# Macaca mulatta HPRT1 (Hypoxanthine phosphoribosyltransferase)

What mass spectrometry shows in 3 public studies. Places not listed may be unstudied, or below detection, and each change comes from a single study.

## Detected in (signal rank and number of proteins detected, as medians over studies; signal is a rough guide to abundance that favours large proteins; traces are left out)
hypothalamus [no. 330 of 6100 (1 study)]
supramarginal gyrus [no. 340 of 6200 (1 study)]
hippocampus [no. 340 of 5800 (1 study)]
entorhinal cortex [no. 160 of 1300 (1 study)]
superior temporal gyrus [no. 360 of 6000 (1 study)]
frontal pole [no. 440 of 6000 (1 study)]
dorsolateral prefrontal cortex [no. 200 of 1100 (1 study)]
seminal plasma [no. 250 of 1600 (1 study)]
primary visual cortex [no. 270 of 1200 (1 study)]
pituitary gland [no. 860 of 7200 (1 study)]
pancreas [no. 940 of 5300 (1 study)]
skin of back [no. 1000 of 5300 (1 study)]
adrenal gland [no. 1200 of 7100 (1 study)]
thymus [no. 1200 of 6800 (1 study)]
spleen [no. 1200 of 6400 (1 study)]
lung [no. 1300 of 6200 (1 study)]
kidney [no. 1300 of 5900 (1 study)]
fallopian tube [no. 1400 of 6400 (1 study)]
cecum [no. 1500 of 6500 (1 study)]
uterus [no. 1300 of 4800 (1 study)]
aortic arch [no. 1400 of 4800 (1 study)]
thyroid gland [no. 1500 of 5000 (1 study)]
liver [no. 1600 of 4900 (1 study)]
femoral artery [no. 1400 of 3500 (1 study)]
stomach [no. 1900 of 6600 (1 study)]
heart [no. 1400 of 3300 (1 study)]
ovary [no. 1700 of 4400 (1 study)]
ileocecum [no. 1900 of 5300 (1 study)]
carotid artery [no. 1800 of 4500 (1 study)]
duodenum [no. 2200 of 5900 (1 study)]
facial skin [no. 1800 of 3400 (1 study)]